## Inositol monophosphatase 3 (bpnt2), Danio rerio

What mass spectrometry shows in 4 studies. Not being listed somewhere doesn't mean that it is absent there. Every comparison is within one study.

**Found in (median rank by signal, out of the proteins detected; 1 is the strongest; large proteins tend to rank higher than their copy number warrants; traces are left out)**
* embryo  no. 2900 of 5700 (2 studies, 2100 to 3800)
* larval trunk  no. 3500 of 5700 (1 study)
* PAC2 cells  no. 3800 of 6400 (1 study)